Title: Fecal diacylglycerols in human infants with atopic dermatitis and food allergy compared with healthy infants

Feces from six-month-old infants with atopic dermatitis and food allergy were compared with feces from healthy infants of the same birth cohort. Six diacylglycerol species were measured by targeted LC-MS/MS. Diacylglycerols in the gut come largely from digestion of dietary triglycerides, and the study explored whether gut lipids relate to food allergy.

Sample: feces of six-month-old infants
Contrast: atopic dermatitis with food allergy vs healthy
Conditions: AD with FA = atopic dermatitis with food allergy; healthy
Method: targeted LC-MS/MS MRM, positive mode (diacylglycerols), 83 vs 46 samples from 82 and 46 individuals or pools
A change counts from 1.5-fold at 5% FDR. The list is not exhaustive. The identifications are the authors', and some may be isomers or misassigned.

Of 6 compounds compared, 2 were higher and none lower in “AD with FA” than in “healthy”.

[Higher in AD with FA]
{"metabolite": "DG 18:1_18:1", "fold": "2x", "consistent_replicates": "66/82"}
{"metabolite": "DG 18:0_18:0", "fold": "1.9x", "consistent_replicates": "61/83"}

DG 18:1_18:1 and DG 18:0_18:0 both carry only C18 chains and are about twice as high in the allergic infants. Fecal lipid content depends on feeding type and stool consistency, which may differ between groups.